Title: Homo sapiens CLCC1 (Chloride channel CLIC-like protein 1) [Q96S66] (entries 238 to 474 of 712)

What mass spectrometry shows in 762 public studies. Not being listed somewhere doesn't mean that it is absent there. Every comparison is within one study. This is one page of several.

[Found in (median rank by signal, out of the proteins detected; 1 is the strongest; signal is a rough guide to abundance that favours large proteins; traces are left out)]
medulloblastoma tumor | no. 3200 of 8300 (1 study)
CD4+ T cells | no. 3100 of 7700 (1 study)
U2OS cells | no. 2800 of 6600 (13 studies, middle half 2300 to 3300)
HCT-15 cells | no. 2700 of 5900 (2 studies, 2200 to 3100)
meibomian gland carcinoma cells | no. 2100 of 3800 (1 study)
neurons | no. 2700 of 5800 (1 study)
HSMM-C3 cells | no. 2300 of 4100 (1 study)
MIA PaCa-2 cells | no. 2800 of 6500 (6 studies, 1500 to 3700)
neural progenitor cells | no. 3000 of 7300 (3 studies, 2200 to 4300)
T47D cells | no. 2800 of 6400 (2 studies, 2700 to 2900)
tumor | no. 2800 of 6200 (1 study)
RERF-LC-KJ cells | no. 2000 of 3300 (1 study)
A549 cells | no. 3000 of 6900 (21 studies, middle half 2300 to 3400)
OCI-Ly1 cells | no. 3200 of 7900 (1 study)
lung endothelial cells | no. 3300 of 8500 (1 study)
RCC4 cells | no. 2900 of 6300 (1 study)
articular chondrocytes | no. 3100 of 7200 (1 study)
SNU-387 cells | no. 2900 of 6300 (2 studies, 2700 to 3000)
hepatocyte spheroids | no. 2100 of 3400 (2 studies)
anterior lens capsule | no. 2700 of 5500 (1 study)
colon mucosa | no. 2600 of 4900 (1 study)
LS174T cells | no. 2800 of 6000 (1 study)
RD cells | no. 3200 of 7700 (2 studies, 3100 to 3300)
HepG2 cells | no. 3000 of 6700 (16 studies, middle half 2300 to 3500)
cultured adipocytes | no. 2800 of 6000 (1 study)
SW1990 cells | no. 3100 of 7000 (1 study)
CD4+ CAR-T cells | no. 2600 of 5100 (1 study)
SaOS-2 cells | no. 3100 of 7000 (1 study)
aortic endothelial cells | no. 2900 of 6100 (2 studies, 2400 to 3400)
3D bone model | no. 2100 of 3300 (1 study)
HEK293 Flp-In cells | no. 3400 of 8400 (1 study)
adipocytes | no. 2300 of 3700 (2 studies, 1900 to 2600)
tumor pericytes | no. 2800 of 5600 (1 study)
HPAC cells | no. 2900 of 6100 (1 study)
paraganglioma | no. 2200 of 3500 (1 study)
soleus muscle | no. 2800 of 5800 (1 study)
pancreas | no. 2900 of 6200 (3 studies, 1100 to 3300)
SKM-1 cells | no. 2900 of 6000 (1 study)
HCC1937 cells | no. 2400 of 4100 (1 study)
HEK293T cells | no. 3000 of 6300 (26 studies, middle half 1900 to 3200)
kidney | no. 2500 of 4500 (3 studies, 1100 to 3600)
143B cells | no. 2500 of 4500 (1 study)
SUM159PT cells | no. 2900 of 6000 (4 studies, 2400 to 4400)
coronary artery endothelial cells | no. 2600 of 4800 (1 study)
Caco-2 cells (Homo sapiens with Severe acute respiratory syndrome coronavirus 2) | no. 3200 of 7400 (1 study)
PL-21 cells | no. 2900 of 5700 (1 study)
ML-2 cells | no. 2900 of 5800 (1 study)
induced neurons | no. 3300 of 7600 (3 studies, 1300 to 3800)
bone marrow stromal stem cells | no. 2300 of 3700 (1 study)
THP-1 macrophages | no. 2800 of 5600 (3 studies, 2600 to 3000)
NCI-H2030 cells | no. 3000 of 6200 (1 study)
iPSC-derived cardiomyocytes | no. 3500 of 8800 (2 studies, 2900 to 4200)
kidney endothelial cells | no. 3500 of 8500 (1 study)
RH36 cells | no. 2500 of 4300 (1 study)
subcutaneous adipose tissue | no. 2600 of 4800 (2 studies, 1900 to 3400)
ovarian clear cell carcinoma cells | no. 3000 of 6100 (1 study)
NCI-H292 cells | no. 2900 of 6000 (1 study)
AsPC-1 cells | no. 3100 of 6700 (1 study)
HUVEC | no. 3500 of 8500 (3 studies, 1700 to 3600)
skin | no. 2700 of 5000 (2 studies)
thoracic aorta | no. 3200 of 6800 (1 study)
iPSC-derived microglia | no. 3100 of 6700 (2 studies, 2300 to 4000)
intestinal organoid monolayers (Homo sapiens with microbial community) | no. 3000 of 6300 (1 study)
iPSC-derived myoblasts | no. 2900 of 5700 (1 study)
dermal microvascular endothelial cells | no. 3100 of 6700 (2 studies, 2900 to 3300)
Kasumi-1 cells | no. 2600 of 4500 (2 studies, 1500 to 3700)
Ewing sarcoma cells | no. 3300 of 7300 (1 study)
HEL92.1.7 cells | no. 2900 of 5800 (1 study)
HFF-1 cells (Homo sapiens with Monkeypox virus) | no. 2100 of 3000 (1 study)
pancreatic duct-like organoids | no. 2500 of 4200 (1 study)
liver | no. 2700 of 4900 (14 studies, middle half 2300 to 3000)
T-REx-293 cells | no. 3300 of 7100 (2 studies, 3200 to 3300)
liver sinusoidal endothelial cells | no. 3200 of 6800 (1 study)
MDA-MB-231 cells | no. 3200 of 6800 (10 studies, middle half 2700 to 3700)
colon | no. 2900 of 5600 (2 studies, 2200 to 3600)
exocrine pancreas parenchyma | no. 3000 of 5900 (1 study)
NCI-H1975 cells | no. 3500 of 7900 (1 study)
brain microvascular endothelial cells | no. 2700 of 4900 (5 studies, 2500 to 3300)
TIG-3 cells | no. 3200 of 6700 (1 study)
ERα-CALUX cells | no. 2700 of 4700 (1 study)
left atrium | no. 2800 of 5300 (1 study)
U1 cells (Homo sapiens with Human immunodeficiency virus 1) | no. 3100 of 6400 (1 study)
QBI-293 cells | no. 3300 of 7000 (1 study)
monocyte-derived mature dendritic cells (Homo sapiens with Human alphaherpesvirus 2) | no. 2400 of 3900 (1 study)
AML cells | no. 3100 of 6300 (2 studies, 2600 to 3600)
SEM cells | no. 3600 of 8100 (1 study)
embryonic stem cells | no. 3600 of 8100 (4 studies, 2300 to 5000)
brain endothelial cells | no. 3700 of 8500 (1 study)
Caco-2 cells | no. 3300 of 6800 (3 studies, 2800 to 4600)
colon organoids | no. 3400 of 7500 (1 study)
mobilized peripheral blood CD34+ cells | no. 3600 of 8300 (1 study)
sperm | no. 3300 of 6800 (2 studies, 2500 to 4100)
KGN cells | no. 2700 of 4600 (2 studies)
heart | no. 2400 of 3600 (2 studies, 1800 to 3000)
451Lu cells | no. 2500 of 4000 (1 study)
induced pluripotent stem cells | no. 3500 of 7800 (12 studies, middle half 3000 to 4400)
BLM cells | no. 3500 of 7700 (1 study)
DKFZ-BT66 cells | no. 3100 of 5700 (1 study)
HMC3 cells | no. 3600 of 8100 (2 studies, 2400 to 4900)
myotubes | no. 2800 of 4800 (1 study)
skin tumor | no. 3300 of 6500 (1 study)
AGS cells | no. 2900 of 5300 (3 studies, 2700 to 3700)
OVCAR-8 cells | no. 3200 of 6300 (2 studies, 2900 to 3500)
THP-1 cells | no. 3200 of 6100 (6 studies, 2500 to 4400)
medulloblastoma | no. 3600 of 7700 (2 studies, 3100 to 4000)
HepAD38 cells | no. 2700 of 4400 (1 study)
left ventricle | no. 3200 of 6200 (3 studies, 3000 to 3400)
temporal artery | no. 2600 of 4200 (1 study)
A549-ACE2 cells | no. 3100 of 5700 (3 studies, 1500 to 3500)
monocyte-derived mature dendritic cells | no. 2600 of 3900 (1 study)
CD34+ hematopoietic stem/progenitor cells | no. 3400 of 7000 (1 study)
A549-ACE2 cells (Homo sapiens with Severe acute respiratory syndrome coronavirus 2) | no. 3100 of 5700 (3 studies, 1700 to 3700)
peripheral blood mononuclear cells | no. 3200 of 6100 (4 studies, 2400 to 3800)
right atrial appendage | no. 2600 of 3900 (1 study)
NBL-S cells | no. 2600 of 3900 (1 study)
MEG-01 cells | no. 3600 of 7300 (2 studies, 3200 to 3900)
cerebral cortex | no. 3300 of 6200 (2 studies, 3200 to 3400)
occipital artery | no. 2700 of 4200 (1 study)
BT40 cells | no. 2900 of 4600 (1 study)
monocyte-derived mature dendritic cells (Homo sapiens with Human alphaherpesvirus 1) | no. 2600 of 3900 (1 study)
intermediate monocytes | no. 2700 of 4100 (1 study)
LS1034 cells | no. 3700 of 7900 (1 study)
kidney tubulointerstitium | no. 3500 of 6800 (1 study)
hTERT RPE-1 cells | no. 3700 of 7800 (2 studies, 2500 to 5000)
ovarian tumor | no. 3600 of 7300 (3 studies, 2900 to 3700)
A549-hACE2 cells (Homo sapiens with Severe acute respiratory syndrome coronavirus 2) | no. 3500 of 6700 (1 study)
OCI-AML2 cells | no. 3100 of 5200 (2 studies, 2400 to 3700)
brain organoids (Homo sapiens with Oropouche virus) | no. 3100 of 5200 (1 study)
KM12L4a cells | no. 3200 of 5600 (1 study)
DKFZ-BT40 cells | no. 3200 of 5600 (1 study)
OECM-1 cells | no. 3500 of 6700 (1 study)
A549-hACE2 cells | no. 3500 of 6700 (1 study)
coronary artery smooth muscle cells | no. 2700 of 3800 (1 study)
peripheral blood leukocytes | no. 2700 of 4100 (1 study)
VCaP cells | no. 3400 of 6300 (2 studies, 2900 to 4000)
HPAF-II cells | no. 3000 of 4900 (1 study)
white matter | no. 3600 of 6900 (1 study)
organotypic epidermis | no. 3500 of 6700 (1 study)
EGI-1 cells | no. 3300 of 5800 (1 study)
SD-1 cells | no. 3300 of 5700 (1 study)
KCNR cells | no. 4100 of 8700 (1 study)
NB4 cells | no. 3400 of 6000 (1 study)
lung microvascular endothelial cells | no. 2900 of 4600 (1 study)
RC-K8 cells | no. 3900 of 7800 (1 study)
iPSC-derived cortical neurons | no. 3200 of 5500 (2 studies, 3200 to 3300)
iPSC-derived midbrain progenitor cells | no. 3600 of 6700 (1 study)
enteroids | no. 3500 of 6300 (1 study)
liver metastasis | no. 3700 of 7000 (1 study)
ES-2 cells | no. 3100 of 4800 (1 study)
brain | no. 3400 of 5700 (2 studies, 2900 to 3800)
KM12C cells | no. 3700 of 6800 (1 study)
BJ-5ta cells | no. 3600 of 6400 (1 study)
metastatic pancreatic ductal adenocarcinoma tumor | no. 3700 of 7000 (1 study)
hippocampus | no. 3200 of 5300 (1 study)
colorectal tumor | no. 4500 of 10000 (1 study)
substantia nigra | no. 3200 of 5000 (2 studies, 3100 to 3200)
telencephalic organoids | no. 3400 of 5900 (1 study)
Ewing sarcoma xenograft tumors (Homo sapiens with Mus musculus) | no. 3400 of 5600 (1 study)
SW1463 cells | no. 4200 of 8600 (1 study)
Capan-2 cells | no. 3200 of 4900 (1 study)
Panc-1 cells | no. 3700 of 6600 (5 studies, 1800 to 4200)
lentoid bodies | no. 4200 of 8700 (1 study)
Mast97 cells | no. 4200 of 8700 (1 study)
LM3 cells | no. 3300 of 5300 (1 study)
aortic smooth muscle cells | no. 3300 of 5300 (1 study)
OCI-AML5 cells | no. 3500 of 5900 (1 study)
cortical organoids | no. 3200 of 4900 (3 studies, 2100 to 3800)
high-grade glioma | no. 3100 of 4600 (1 study)
A549-ACE2 cells (Homo sapiens with Severe acute respiratory syndrome-related coronavirus) | no. 3500 of 5700 (1 study)
trophectoderm-like cells | no. 4300 of 8600 (1 study)
Ramos cells | no. 3800 of 6800 (1 study)
HEL cells | no. 3400 of 5500 (1 study)
HaCaT cells | no. 4200 of 8400 (3 studies, 2500 to 4200)
blastocyst | no. 3500 of 5800 (1 study)
KM12SM cells | no. 3800 of 6700 (1 study)
cancer cell lines | no. 3900 of 6900 (2 studies, 3100 to 4700)
iPSC-derived dopaminergic neurons | no. 4400 of 8800 (1 study)
kidney cortex | no. 3700 of 6200 (1 study)
Jurkat cells | no. 4100 of 7700 (3 studies, 4000 to 5100)
perirhinal cortex | no. 3300 of 4900 (1 study)
microglia | no. 4000 of 7200 (1 study)
OPM-2 cells | no. 4300 of 8100 (1 study)
embryoid bodies | no. 4000 of 7200 (1 study)
MelJuSo cells | no. 3900 of 6700 (1 study)
A375 cells | no. 4100 of 7400 (6 studies, 2700 to 5500)
colon goblet cells | no. 3900 of 6800 (1 study)
THP-1 cells (Homo sapiens with Semliki Forest virus) | no. 3400 of 4900 (1 study)
peripheral blood leukemia cells | no. 3600 of 5600 (1 study)
K029A cells | no. 3900 of 6600 (1 study)
AC16 cells | no. 3900 of 6500 (2 studies, 3400 to 4400)
leukemic stem/progenitor cells | no. 4300 of 7800 (1 study)
A549 cells (Homo sapiens with Severe acute respiratory syndrome coronavirus 2) | no. 3700 of 6000 (2 studies, 3100 to 4400)
LM2 cells | no. 4100 of 7400 (1 study)
bronchial epithelial cells (Homo sapiens with Severe acute respiratory syndrome coronavirus 2) | no. 3500 of 5400 (1 study)
entorhinal cortex | no. 3400 of 4800 (1 study)
intestinal epithelial cell monolayers | no. 3600 of 5500 (1 study)
CA1 region of hippocampus | no. 3500 of 5300 (1 study)
T24 cells | no. 4300 of 7700 (2 studies, 3900 to 4600)
myocardium | no. 3800 of 6000 (1 study)
HCT116 cells | no. 4200 of 7300 (10 studies, middle half 3900 to 4600)
HPNE cells | no. 3400 of 4900 (1 study)
iPSC-derived midbrain dopaminergic neurons | no. 4000 of 6800 (2 studies, 4000 to 4100)
KG-1 cells | no. 3800 of 6000 (1 study)
skin organoid epidermis | no. 4100 of 7100 (1 study)
hippocampal graft (Homo sapiens with Mus musculus) | no. 4300 of 7600 (1 study)
bronchial epithelial cells (Homo sapiens with Severe acute respiratory syndrome-related coronavirus) | no. 3600 of 5400 (1 study)
head and neck squamous cell carcinoma tumor | no. 4700 of 9200 (1 study)
AMO-1 cells | no. 3600 of 5300 (1 study)
temporal cortex | no. 3600 of 5300 (1 study)
pancreatic stroma | no. 3600 of 5300 (1 study)
germinal vesicle oocytes | no. 3900 of 6000 (1 study)
bronchial epithelial cells | no. 3700 of 5500 (1 study)
KM12 cells | no. 3700 of 5500 (2 studies, 2800 to 4600)
peripheral blood AML blasts | no. 3800 of 5500 (1 study)
renal proximal tubular epithelial cells (Homo sapiens with BK polyomavirus) | no. 4400 of 7500 (1 study)
iPSC-derived neurons | no. 4400 of 7500 (4 studies, 2100 to 4800)
renal proximal tubular epithelial cells | no. 4500 of 7500 (1 study)
iPSC-derived endothelial cells | no. 4300 of 6700 (1 study)
Mono-Mac-6 cells | no. 4000 of 6000 (1 study)
MAST109 cells | no. 4900 of 8700 (1 study)
IMR-90 cells | no. 4600 of 7500 (1 study)
urothelial cells | no. 4600 of 7500 (1 study)
SIG-M5 cells | no. 4100 of 5800 (1 study)
cultured breast cell line | no. 4400 of 6900 (1 study)
jejunal enterocytes | no. 4200 of 6200 (1 study)
MD55A3 cells | no. 4700 of 7700 (1 study)
transplanted colon organoids | no. 4400 of 6700 (1 study)
iPSC-derived cardiac cells | no. 4500 of 6800 (1 study)
urothelial cells (Homo sapiens with BK polyomavirus) | no. 4700 of 7500 (1 study)
colorectal cancer organoids | no. 4400 of 6400 (1 study)
hESC-derived organoids | no. 4600 of 7200 (1 study)
SW620 cells | no. 4700 of 7300 (2 studies, 4500 to 4900)
SK-MEL-147 cells | no. 4900 of 8000 (1 study)
H441 cells | no. 4900 of 7700 (2 studies, 4600 to 5100)
CD8+ CAR-T cells | no. 4400 of 6400 (1 study)
OV81.2 cells | no. 4800 of 7200 (1 study)
SW480 cells | no. 5000 of 7900 (1 study)